erv2 (FAD-linked sulfhydryl oxidase erv2), Schizosaccharomyces pombe

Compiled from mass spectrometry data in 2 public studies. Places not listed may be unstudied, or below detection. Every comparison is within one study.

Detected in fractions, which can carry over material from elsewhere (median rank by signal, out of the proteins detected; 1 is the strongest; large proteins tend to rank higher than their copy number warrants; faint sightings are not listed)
- cultured cells, culture medium: #340 of 2800 (1 study)

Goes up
- phosphate starvation for 12 h vs phosphate-replete medium, in culture medium of Schizosaccharomyces pombe cells grown in defined synthetic medium for 12 h: 1.8× (n=3)

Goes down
- phosphate-free medium for 24 h vs before starvation, in Schizosaccharomyces pombe whole-cell lysates: 1.3×